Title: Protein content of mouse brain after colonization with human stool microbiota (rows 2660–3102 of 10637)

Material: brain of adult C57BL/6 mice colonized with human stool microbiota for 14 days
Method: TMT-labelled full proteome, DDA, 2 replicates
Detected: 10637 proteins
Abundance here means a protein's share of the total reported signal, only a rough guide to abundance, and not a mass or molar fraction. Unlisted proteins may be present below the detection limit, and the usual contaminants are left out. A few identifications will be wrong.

rank,gene,protein,amount (ppm)
2660,Nub1,NEDD8 ultimate buster 1,55
2661,Nae1,NEDD8-activating enzyme E1 regulatory subunit,55
2662,Ccdc6,Coiled-coil domain-containing protein 6,55
2663,Vps16,Vacuolar protein sorting-associated protein 16 homolog,55
2664,Mrpl11,Large ribosomal subunit protein uL11m,55
2665,Abi2,Abl interactor 2,55
2666,Ehd4,EH domain-containing protein 4,55
2667,Hapln2,Hyaluronan and proteoglycan link protein 2,55
2668,Ace,Angiotensin-converting enzyme,55
2669,Mrps31,Small ribosomal subunit protein mS31,55
2670,Luc7l3,Luc7-like protein 3,55
2671,Tars3,"Threonine--tRNA ligase 2, cytoplasmic",55
2672,Slc44a2,Choline transporter-like protein 2,55
2673,Dctn6,Dynactin subunit 6,55
2674,Als2,Alsin,55
2675,Mlf2,Myeloid leukemia factor 2,55
2676,Gclc,Glutamate--cysteine ligase catalytic subunit,55
2677,Mtif2,"Translation initiation factor IF-2, mitochondrial",55
2678,Ccdc25,Coiled-coil domain-containing protein 25,55
2679,S1pr1,Sphingosine 1-phosphate receptor 1,55
2680,Nmt2,Glycylpeptide N-tetradecanoyltransferase 2,55
2681,Nlrx1,NLR family member X1,55
2682,Acan,Aggrecan core protein,55
2683,Htra1,Serine protease HTRA1,55
2684,Acbd5,Acyl-CoA-binding domain-containing protein 5,55
2685,Kcnd3,A-type voltage-gated potassium channel KCND3,55
2686,Gne,Bifunctional UDP-N-acetylglucosamine 2-epimerase/N-acetylmannosamine kinase,54
2687,Rasgrp2,RAS guanyl-releasing protein 2,54
2688,Magi3,"Membrane-associated guanylate kinase, WW and PDZ domain-containing protein 3",54
2689,Agpat1,1-acyl-sn-glycerol-3-phosphate acyltransferase alpha,54
2690,Bcl2l13,Bcl-2-like protein 13,54
2691,Aspscr1,Tether containing UBX domain for GLUT4,54
2692,Ppp6r2,Serine/threonine-protein phosphatase 6 regulatory subunit 2,54
2693,Stxbp6,Syntaxin-binding protein 6,54
2694,Mrps30,Large ribosomal subunit protein mL65,54
2695,Lbr,Delta(14)-sterol reductase LBR,54
2696,Eif2b3,"Eukaryotic translation initiation factor 2B, subunit 3",54
2697,Pdcd6,Programmed cell death protein 6,54
2698,Brox,BRO1 domain-containing protein BROX,54
2699,H6pd,GDH/6PGL endoplasmic bifunctional protein,54
2700,Tpmt,Thiopurine S-methyltransferase,54
2701,Pm20d1,N-fatty-acyl-amino acid synthase/hydrolase PM20D1,54
2702,Pds5a,Sister chromatid cohesion protein PDS5 homolog A,54
2703,Wrnip1,ATPase WRNIP1,54
2704,Ccdc47,PAT complex subunit CCDC47,54
2705,Ube4b,Ubiquitin conjugation factor E4 B,54
2706,Uap1l1,UDP-N-acetylhexosamine pyrophosphorylase-like protein 1,54
2707,Wbp11,WW domain-binding protein 11,54
2708,Snrpf,Small nuclear ribonucleoprotein F,54
2709,Tbc1d15,TBC1 domain family member 15,54
2710,Tspan2,Tetraspanin-2,54
2711,Pex1,Peroxisomal ATPase PEX1,54
2712,Hdac1,Histone deacetylase 1,54
2713,Dag1,Dystroglycan 1,54
2714,Clcn5,H(+)/Cl(-) exchange transporter 5,54
2715,Uckl1,Uridine-cytidine kinase-like 1,54
2716,Hnrnph3,Heterogeneous nuclear ribonucleoprotein H3,54
2717,Lonp2,"Lon protease homolog 2, peroxisomal",54
2718,Ncoa5,Nuclear receptor coactivator 5,54
2719,Ccny,Cyclin-Y,54
2720,Scyl1,N-terminal kinase-like protein,54
2721,Syap1,Synapse-associated protein 1,54
2722,Upf2,Regulator of nonsense transcripts 2,54
2723,Pgbd5,PiggyBac transposable element-derived protein 5,54
2724,Slc25a51,Mitochondrial nicotinamide adenine dinucleotide transporter SLC25A51,54
2725,Coq6,"Ubiquinone biosynthesis monooxygenase COQ6, mitochondrial",54
2726,Abcf3,ATP-binding cassette sub-family F member 3,53
2727,Pcdh7,Protocadherin 7,53
2728,Pcm1,Pericentriolar material 1 protein,53
2729,Rnf40,E3 ubiquitin-protein ligase BRE1B,53
2730,Prxl2b,Prostamide/prostaglandin F synthase,53
2731,Ubr3,E3 ubiquitin-protein ligase UBR3,53
2732,Agpat4,1-acyl-sn-glycerol-3-phosphate acyltransferase delta,53
2733,Ylpm1,YLP motif-containing protein 1,53
2734,Rab3d,Ras-related protein Rab-3D,53
2735,Actl6a,Actin-like protein 6A,53
2736,Pfdn1,Prefoldin subunit 1,53
2737,Eif4a3,Eukaryotic initiation factor 4A-III,53
2738,Stat5b,Signal transducer and activator of transcription 5B,53
2739,Pik3r1,Phosphatidylinositol 3-kinase regulatory subunit alpha,53
2740,Pcyox1,Prenylcysteine oxidase 1,53
2741,Faf2,FAS-associated factor 2,53
2742,Myof,Myoferlin,53
2743,Kcnq2,Potassium voltage-gated channel subfamily KQT member 2,53
2744,Nasp,Nuclear autoantigenic sperm protein,53
2745,Dnajc16,DnaJ homolog subfamily C member 16,53
2746,Mmab,Corrinoid adenosyltransferase MMAB,53
2747,Vps36,Vacuolar protein-sorting-associated protein 36,53
2748,Cstf2,Cleavage stimulation factor subunit 2,53
2749,Eif3e,Eukaryotic translation initiation factor 3 subunit E,53
2750,Q8C3W1,Uncharacterized protein C1orf198 homolog,53
2751,Acaa1a,"3-ketoacyl-CoA thiolase A, peroxisomal",53
2752,Phldb1,Pleckstrin homology-like domain family B member 1,53
2753,Jak1,Tyrosine-protein kinase JAK1,53
2754,Setd7,Histone-lysine N-methyltransferase SETD7,53
2755,Aamdc,Mth938 domain-containing protein,53
2756,Cmpk2,"UMP-CMP kinase 2, mitochondrial",53
2757,Carmil2,"Capping protein, Arp2/3 and myosin-I linker protein 2",53
2758,Washc4,WASH complex subunit 4,53
2759,Vars2,"Valine--tRNA ligase, mitochondrial",53
2760,Chmp2b,Charged multivesicular body protein 2b,53
2761,Gmds,"GDP-mannose 4,6 dehydratase",53
2762,Rbbp4,Histone-binding protein RBBP4,53
2763,Thnsl1,Threonine synthase-like 1,53
2764,Dmwd,Dystrophia myotonica WD repeat-containing protein,53
2765,Yars2,"Tyrosine--tRNA ligase, mitochondrial",53
2766,Hsd17b8,(3R)-3-hydroxyacyl-CoA dehydrogenase,53
2767,Prrc1,Protein PRRC1,53
2768,Stx7,Syntaxin-7,52
2769,Sec61a1,Protein transport protein Sec61 subunit alpha isoform 1,52
2770,Lars2,"Probable leucine--tRNA ligase, mitochondrial",52
2771,Nbas,Neuroblastoma-amplified sequence,52
2772,Wdr20,WD repeat-containing protein 20,52
2773,Omp,Olfactory marker protein,52
2774,Usp19,Ubiquitin carboxyl-terminal hydrolase 19,52
2775,Stxbp2,Syntaxin-binding protein 2,52
2776,Inpp5j,"Phosphatidylinositol 4,5-bisphosphate 5-phosphatase A",52
2777,Fyco1,FYVE and coiled-coil domain-containing protein 1,52
2778,Nop58,Nucleolar protein 58,52
2779,Tdrkh,Tudor and KH domain-containing protein,52
2780,Rasa1,RAS p21 protein activator 1,52
2781,Ptpn5,Tyrosine-protein phosphatase non-receptor type 5,52
2782,Dusp3,Dual specificity protein phosphatase 3,52
2783,Rnf20,E3 ubiquitin-protein ligase BRE1A,52
2784,Zmat2,Zinc finger matrin-type protein 2,52
2785,Mras,Ras-related protein M-Ras,52
2786,Dynlrb1,Dynein light chain roadblock-type 1,52
2787,Dnaja4,DnaJ homolog subfamily A member 4,52
2788,Ngly1,Peptide-N(4)-(N-acetyl-beta-glucosaminyl)asparagine amidase,52
2789,Crip2,Cysteine-rich protein 2,52
2790,Cisd3,"CDGSH iron-sulfur domain-containing protein 3, mitochondrial",52
2791,Nudt5,ADP-sugar pyrophosphatase,52
2792,Rbm5,RNA-binding protein 5,52
2793,Tacc2,Transforming acidic coiled-coil-containing protein 2,52
2794,Strip1,Striatin-interacting protein 1,52
2795,Rimbp2,RIMS-binding protein 2,52
2796,Cbr4,3-oxoacyl-[acyl-carrier-protein] reductase,52
2797,Cracd,Capping protein-inhibiting regulator of actin dynamics,52
2798,Nlgn3,Neuroligin-3,52
2799,Tubgcp3,Gamma-tubulin complex component 3,52
2800,Cpped1,Serine/threonine-protein phosphatase CPPED1,51
2801,Prkar1b,cAMP-dependent protein kinase type I-beta regulatory subunit,51
2802,Ppil1,Peptidyl-prolyl cis-trans isomerase-like 1,51
2803,Endod1,Endonuclease domain-containing 1 protein,51
2804,Sorl1,Sortilin-related receptor,51
2805,Retsat,"All-trans-retinol 13,14-reductase",51
2806,Coasy,Bifunctional coenzyme A synthase,51
2807,Dip2a,Disco-interacting protein 2 homolog A,51
2808,Anxa3,Annexin A3,51
2809,Arl6ip5,PRA1 family protein 3,51
2810,Tmed10,Transmembrane emp24 domain-containing protein 10,51
2811,Galk1,Galactokinase,51
2812,Ankhd1,Ankyrin repeat and KH domain-containing 1,51
2813,Tanc1,Protein TANC1,51
2814,Eppk1,Epiplakin,51
2815,Psmd7,26S proteasome non-ATPase regulatory subunit 7,51
2816,Nrip2,Nuclear receptor-interacting protein 2,51
2817,Myh4,Myosin-4,51
2818,Aip,AH receptor-interacting protein,51
2819,Tm9sf4,Transmembrane 9 superfamily member 4,51
2820,Rapgef1,Rap guanine nucleotide exchange factor (GEF) 1,51
2821,Ddhd2,Triacylglycerol hydrolase DDHD2,51
2822,Cdv3,Protein CDV3,51
2823,Dynll1,"Dynein light chain 1, cytoplasmic",51
2824,Clpp,"ATP-dependent Clp protease proteolytic subunit, mitochondrial",51
2825,Slc9a1,Sodium/hydrogen exchanger 1,51
2826,Glyr1,Cytokine-like nuclear factor N-PAC,51
2827,Cd81,CD81 antigen,51
2828,Gstm7,Glutathione S-transferase Mu 7,51
2829,Dpp9,Dipeptidyl peptidase 9,51
2830,Npepl1,Probable aminopeptidase NPEPL1,51
2831,Stt3a,Dolichyl-diphosphooligosaccharide--protein glycosyltransferase subunit STT3A,51
2832,Chtop,Chromatin target of PRMT1 protein,51
2833,Stambp,STAM-binding protein,51
2834,Slc7a8,Large neutral amino acids transporter small subunit 2,50
2835,Snrpa1,U2 small nuclear ribonucleoprotein A',50
2836,Zc3h11a,Zinc finger CCCH domain-containing protein 11A,50
2837,Vac14,Protein VAC14 homolog,50
2838,Prr36,Proline-rich 36,50
2839,Dhx36,ATP-dependent DNA/RNA helicase DHX36,50
2840,Mipep,Mitochondrial intermediate peptidase,50
2841,Prmt8,Protein arginine N-methyltransferase 8,50
2842,Ica1,Islet cell autoantigen 1,50
2843,Ogfr,Opioid growth factor receptor,50
2844,Idi1,Isopentenyl-diphosphate Delta-isomerase 1,50
2845,Ago1,Protein argonaute-1,50
2846,Ampd3,AMP deaminase 3,50
2847,Pls1,Plastin-1,50
2848,Serpine2,Glia-derived nexin,50
2849,Srp14,Signal recognition particle 14 kDa protein,50
2850,Jph3,Junctophilin-3,50
2851,Cobl,Protein cordon-bleu,50
2852,Uaca,Uveal autoantigen with coiled-coil domains and ankyrin repeats,50
2853,Taco1,Translational activator of cytochrome c oxidase 1,50
2854,Fam131b,Protein FAM131B,50
2855,Hsbp1,Heat shock factor-binding protein 1,50
2856,Hdac4,Histone deacetylase 4,50
2857,Plxnd1,Plexin-D1,50
2858,Ncor2,Nuclear receptor corepressor 2,50
2859,Enpp6,Glycerophosphocholine cholinephosphodiesterase ENPP6,50
2860,Ca14,Carbonic anhydrase 14,50
2861,Ttc39b,Tetratricopeptide repeat protein 39B,50
2862,Slc25a24,Mitochondrial adenyl nucleotide antiporter SLC25A24,50
2863,Taf15,"TAF15 RNA polymerase II, TATA box binding protein (TBP)-associated factor",50
2864,Ipo11,Importin-11,50
2865,Parva,Alpha-parvin,49
2866,Cnr1,Cannabinoid receptor 1,49
2867,Txlna,Alpha-taxilin,49
2868,Bcat2,"Branched-chain-amino-acid aminotransferase, mitochondrial",49
2869,Mrpl12,Large ribosomal subunit protein bL12m,49
2870,Cplx3,Complexin-3,49
2871,Ces1c,Carboxylesterase 1C,49
2872,Tmf1,TATA element modulatory factor,49
2873,Srsf11,Serine and arginine-rich-splicing factor 11,49
2874,Map4k4,Mitogen-activated protein kinase kinase kinase kinase 4,49
2875,Tomm22,Mitochondrial import receptor subunit TOM22 homolog,49
2876,Flad1,FAD synthase,49
2877,Znf326,DBIRD complex subunit ZNF326,49
2878,Ciapin1,Anamorsin,49
2879,Mt-Cyb,Cytochrome b,49
2880,Nemf,Ribosome quality control complex subunit NEMF,49
2881,Nudcd1,NudC domain-containing protein 1,49
2882,Nck1,SH2/SH3 adapter protein Nck1,49
2883,Txndc5,Thioredoxin domain-containing protein 5,49
2884,Xrn2,5'-3' exoribonuclease 2,49
2885,Cdh11,Cadherin-11,49
2886,Vcam1,Vascular cell adhesion protein 1,49
2887,Cavin2,Caveolae-associated protein 2,49
2888,Arhgdib,Rho GDP-dissociation inhibitor 2,49
2889,C1qb,Complement C1q subcomponent subunit B,49
2890,Wdfy1,WD repeat and FYVE domain-containing protein 1,49
2891,Nhlrc2,NHL repeat-containing protein 2,49
2892,Arfgap3,ADP-ribosylation factor GTPase-activating protein 3,49
2893,Dctn5,Dynactin subunit 5,49
2894,Asah1,Acid ceramidase,49
2895,Aldh1a7,"Aldehyde dehydrogenase, cytosolic 1",49
2896,Lmbrd2,G-protein coupled receptor-associated protein LMBRD2,49
2897,Slc24a4,Sodium/potassium/calcium exchanger 4,49
2898,Ltn1,E3 ubiquitin-protein ligase listerin,49
2899,Ubxn4,UBX domain-containing protein 4,48
2900,Carm1,Histone-arginine methyltransferase CARM1,48
2901,Tor1aip1,Torsin-1A-interacting protein 1,48
2902,Aplp2,Amyloid beta precursor like protein 2,48
2903,Rgs14,Regulator of G-protein signaling 14,48
2904,Plrg1,Pleiotropic regulator 1,48
2905,Poldip2,Polymerase delta-interacting protein 2,48
2906,Crtc1,CREB-regulated transcription coactivator 1,48
2907,Ckm,Creatine kinase M-type,48
2908,Tsfm,"Elongation factor Ts, mitochondrial",48
2909,Nt5c,"5'(3')-deoxyribonucleotidase, cytosolic type",48
2910,Bcas3,BCAS3 microtubule associated cell migration factor,48
2911,Rnmt,mRNA cap guanine-N(7) methyltransferase,48
2912,Ggps1,Geranylgeranyl pyrophosphate synthase,48
2913,Ufsp2,Ufm1-specific protease 2,48
2914,Unc45a,Protein unc-45 homolog A,48
2915,Cep76,Centrosomal protein of 76 kDa,48
2916,Ate1,Arginyl-tRNA--protein transferase 1,48
2917,Ccdc51,Mitochondrial potassium channel,48
2918,Palmd,Palmdelphin,48
2919,Myo9a,Unconventional myosin-IXa,48
2920,Rbp1,Retinol-binding protein 1,48
2921,Ddhd1,Phospholipase DDHD1,48
2922,Praf2,PRA1 family protein 2,48
2923,Ublcp1,Ubiquitin-like domain-containing CTD phosphatase 1,48
2924,Nhsl2,NHS-like protein 2,48
2925,As3mt,Arsenite methyltransferase,48
2926,Hint3,Adenosine 5'-monophosphoramidase HINT3,48
2927,Rcn2,Reticulocalbin-2,48
2928,Slco1a1,Solute carrier organic anion transporter family member 1A1,48
2929,Uchl5,Ubiquitin carboxyl-terminal hydrolase isozyme L5,48
2930,Insr,Insulin receptor,48
2931,Cope,Coatomer subunit epsilon,48
2932,Iscu,Iron-sulfur cluster assembly enzyme ISCU,48
2933,Farp2,"FERM, ARHGEF and pleckstrin domain-containing protein 2",48
2934,Dennd5b,DENN domain-containing protein 5B,48
2935,Ilvbl,2-hydroxyacyl-CoA lyase 2,48
2936,Itih4,"Inter alpha-trypsin inhibitor, heavy chain 4",48
2937,Ptbp2,Polypyrimidine tract-binding protein 2,48
2938,Fat1,FAT atypical cadherin 1,48
2939,Arhgef1,Rho guanine nucleotide exchange factor 1,48
2940,Ppl,Periplakin,48
2941,Elp3,Elongator complex protein 3,48
2942,S100a6,Protein S100-A6,48
2943,Cyp4f14,Leukotriene-B4 omega-hydroxylase 3,48
2944,Ccdc136,Coiled-coil domain-containing protein 136,48
2945,Arfip2,Arfaptin-2,48
2946,Eif3i,Eukaryotic translation initiation factor 3 subunit I,48
2947,Emd,Emerin,48
2948,Sarm1,NAD(+) hydrolase SARM1,48
2949,Rictor,Rapamycin-insensitive companion of mTOR,48
2950,Tars2,"Threonine--tRNA ligase, mitochondrial",48
2951,QNG1,Queuosine 5'-phosphate N-glycosylase/hydrolase,47
2952,Supv3l1,"ATP-dependent RNA helicase SUPV3L1, mitochondrial",47
2953,Rdh11,Retinol dehydrogenase 11,47
2954,Mat2b,Methionine adenosyltransferase 2 subunit beta,47
2955,Kpna1,Importin subunit alpha-5,47
2956,Dgkq,Diacylglycerol kinase theta,47
2957,Gucy1a1,Guanylate cyclase soluble subunit alpha-1,47
2958,Gabrb3,Gamma-aminobutyric acid receptor subunit beta-3,47
2959,Safb2,Scaffold attachment factor B2,47
2960,Itih3,Inter-alpha-trypsin inhibitor heavy chain H3,47
2961,Ptpn1,Tyrosine-protein phosphatase non-receptor type 1,47
2962,Tprg1l,Tumor protein p63-regulated gene 1-like protein,47
2963,Scn4b,Sodium channel regulatory subunit beta-4,47
2964,Ptpmt1,Phosphatidylglycerophosphatase and protein-tyrosine phosphatase 1,47
2965,Dnajb11,DnaJ homolog subfamily B member 11,47
2966,Cdc73,Parafibromin,47
2967,Lingo1,Leucine-rich repeat and immunoglobulin-like domain-containing nogo receptor-interacting protein 1,47
2968,Atp2a3,Sarcoplasmic/endoplasmic reticulum calcium ATPase 3,47
2969,Erap1,Endoplasmic reticulum aminopeptidase 1,47
2970,Rilpl1,RILP-like protein 1,47
2971,Agap3,"Arf-GAP with GTPase, ANK repeat and PH domain-containing protein 3",47
2972,Decr2,"Peroxisomal 2,4-dienoyl-CoA reductase [(3E)-enoyl-CoA-producing]",47
2973,Sntb1,Beta-1-syntrophin,47
2974,Lmtk2,Serine/threonine-protein kinase LMTK2,47
2975,Samhd1,Deoxynucleoside triphosphate triphosphohydrolase SAMHD1,47
2976,Mblac2,Acyl-coenzyme A thioesterase MBLAC2,47
2977,Acss1,"Acetyl-coenzyme A synthetase 2-like, mitochondrial",47
2978,Ndufv3,"NADH dehydrogenase [ubiquinone] flavoprotein 3, mitochondrial",47
2979,Strn3,Striatin-3,47
2980,Exoc6,Exocyst complex component 6,47
2981,Csnk1a1,Casein kinase I isoform alpha,47
2982,Fsd1l,FSD1-like protein,47
2983,Sipa1l3,Signal-induced proliferation-associated 1-like protein 3,47
2984,Hsdl1,Inactive hydroxysteroid dehydrogenase-like protein 1,47
2985,Adam11,Disintegrin and metalloproteinase domain-containing protein 11,47
2986,Supt6h,Transcription elongation factor SPT6,47
2987,Rab15,Ras-related protein Rab-15,47
2988,Usp46,Ubiquitin carboxyl-terminal hydrolase 46,47
2989,Cyp2c70,Cytochrome P450 2C70,47
2990,Hdac11,Histone deacetylase 11,47
2991,Ube2z,Ubiquitin-conjugating enzyme E2 Z,46
2992,Bcar1,Breast cancer anti-estrogen resistance protein 1,46
2993,Aktip,AKT-interacting protein,46
2994,Tmed4,Transmembrane emp24 domain-containing protein 4,46
2995,Akr1c19,"Aldo-keto reductase family 1, member C19",46
2996,Ttll12,Tubulin--tyrosine ligase-like protein 12,46
2997,Anapc1,Anaphase-promoting complex subunit 1,46
2998,Sf3b6,Splicing factor 3B subunit 6,46
2999,Gde1,Glycerophosphodiester phosphodiesterase 1,46
3000,Uba5,Ubiquitin-like modifier-activating enzyme 5,46
3001,Eif3d,Eukaryotic translation initiation factor 3 subunit D,46
3002,Ablim3,Actin-binding LIM protein 3,46
3003,Trappc5,Trafficking protein particle complex subunit 5,46
3004,Sgtb,Small glutamine-rich tetratricopeptide repeat-containing protein beta,46
3005,Spire1,Protein spire homolog 1,46
3006,Ccdc91,Coiled-coil domain-containing protein 91,46
3007,Ermp1,Endoplasmic reticulum metallopeptidase 1,46
3008,Pals1,Protein PALS1,46
3009,Cherp,Calcium homeostasis endoplasmic reticulum protein,46
3010,Brinp1,BMP/retinoic acid-inducible neural-specific protein 1,46
3011,Ppip5k2,Inositol hexakisphosphate and diphosphoinositol-pentakisphosphate kinase 2,46
3012,Uvrag,UV radiation resistance-associated protein,46
3013,Acsl4,Long-chain-fatty-acid--CoA ligase 4,46
3014,Ttn,Titin,46
3015,Psme2,Proteasome activator complex subunit 2,46
3016,Zc3h14,Zinc finger CCCH domain-containing protein 14,46
3017,Sympk,Symplekin,46
3018,Ankrd28,Serine/threonine-protein phosphatase 6 regulatory ankyrin repeat subunit A,46
3019,Prpf31,U4/U6 small nuclear ribonucleoprotein Prp31,46
3020,Tomm40,Mitochondrial import receptor subunit TOM40 homolog,46
3021,Acss3,"Acyl-CoA synthetase short-chain family member 3, mitochondrial",46
3022,Adcy1,Adenylate cyclase type 1,46
3023,Apex1,DNA repair nuclease/redox regulator APEX1,46
3024,Rimoc1,RAB7A-interacting MON1-CCZ1 complex subunit 1,46
3025,Mboat7,Membrane-bound acylglycerophosphatidylinositol O-acyltransferase MBOAT7,46
3026,Bzw2,eIF5-mimic protein 1,46
3027,Tenm2,Teneurin-2,46
3028,Lyar,Cell growth-regulating nucleolar protein,46
3029,Nup107,Nuclear pore complex protein Nup107,46
3030,Wasf3,Actin-binding protein WASF3,46
3031,Ralbp1,RalA-binding protein 1,46
3032,Hcn2,Potassium/sodium hyperpolarization-activated cyclic nucleotide-gated channel 2,45
3033,Cpox,"Oxygen-dependent coproporphyrinogen-III oxidase, mitochondrial",45
3034,Arhgap17,Rho GTPase-activating protein 17,45
3035,Gvin1,Interferon-induced very large GTPase 1,45
3036,Cpne7,Copine-7,45
3037,Ppip5k1,Inositol hexakisphosphate and diphosphoinositol-pentakisphosphate kinase 1,45
3038,Vps4b,Vacuolar protein sorting-associated protein 4B,45
3039,Wdr13,WD repeat-containing protein 13,45
3040,Slc2a1,"Solute carrier family 2, facilitated glucose transporter member 1",45
3041,Ankrd17,Ankyrin repeat domain-containing protein 17,45
3042,Adgrb3,Adhesion G protein-coupled receptor B3,45
3043,Pik3c2a,Phosphatidylinositol 4-phosphate 3-kinase C2 domain-containing subunit alpha,45
3044,Vps39,Vam6/Vps39-like protein,45
3045,Rbm6,RNA-binding motif protein 6,45
3046,Sort1,Sortilin,45
3047,Rbm12,RNA-binding protein 12,45
3048,Clpb,Mitochondrial disaggregase,45
3049,Col6a2,Collagen alpha-2(VI) chain,45
3050,Xrn1,5'-3' exoribonuclease 1,45
3051,Grip1,Glutamate receptor-interacting protein 1,45
3052,Tdrd7,Tudor domain-containing protein 7,45
3053,Tns3,Tensin-3,45
3054,Fxr2,RNA-binding protein FXR2,45
3055,Manf,Mesencephalic astrocyte-derived neurotrophic factor,45
3056,Slc2a13,Proton myo-inositol cotransporter,45
3057,Arf4,ADP-ribosylation factor 4,45
3058,Rab24,Ras-related protein Rab-24,45
3059,Csk,Tyrosine-protein kinase CSK,45
3060,Abhd6,Monoacylglycerol lipase ABHD6,45
3061,Ncor1,Nuclear receptor corepressor 1,45
3062,Pdcd10,Programmed cell death protein 10,45
3063,Cryzl1,Quinone oxidoreductase-like protein 1,45
3064,Nup153,Nuclear pore complex protein Nup153,45
3065,Dhrs7,Dehydrogenase/reductase SDR family member 7,45
3066,Asph,Aspartyl/asparaginyl beta-hydroxylase,45
3067,C2cd5,C2 domain-containing protein 5,45
3068,Snu13,NHP2-like protein 1,45
3069,Dido1,Death-inducer obliterator 1,45
3070,Kazn,Kazrin,45
3071,Cd82,CD82 antigen,45
3072,Cfb,Complement factor B,45
3073,Pdp1,"[Pyruvate dehydrogenase [acetyl-transferring]]-phosphatase 1, mitochondrial",45
3074,Xpo5,Exportin-5,45
3075,Wdr26,WD repeat-containing protein 26,45
3076,Cpne5,Copine-5,45
3077,Snap29,Synaptosomal-associated protein 29,45
3078,Vamp7,Vesicle-associated membrane protein 7,45
3079,Irf3,Interferon regulatory factor 3,45
3080,Pgm2,Phosphopentomutase,45
3081,Lyst,Lysosomal-trafficking regulator,45
3082,Ero1a,ERO1-like protein alpha,45
3083,Ccdc127,Coiled-coil domain-containing protein 127,45
3084,Pdpk1,3-phosphoinositide-dependent protein kinase 1,45
3085,Necab1,N-terminal EF-hand calcium-binding protein 1,45
3086,Stat3,Signal transducer and activator of transcription 3,44
3087,Dap3,Small ribosomal subunit protein mS29,44
3088,Man1a1,"Mannosyl-oligosaccharide 1,2-alpha-mannosidase IA",44
3089,Yme1l1,ATP-dependent zinc metalloprotease YME1L1,44
3090,Eri3,ERI1 exoribonuclease 3,44
3091,Nsun2,RNA cytosine C(5)-methyltransferase NSUN2,44
3092,Tnpo1,Transportin-1,44
3093,Mup20,Major urinary protein 20,44
3094,Ctsb,Cathepsin B,44
3095,Hspa12b,Heat shock 70 kDa protein 12B,44
3096,Prelp,Prolargin,44
3097,Scarb2,Lysosome membrane protein 2,44
3098,Apoa2,Apolipoprotein A-II,44
3099,Rbm22,Pre-mRNA-splicing factor RBM22,44
3100,Aoc3,Amine oxidase [copper-containing] 3,44
3101,Slc39a6,Zinc transporter ZIP6,44
3102,Selenow,Selenoprotein W,44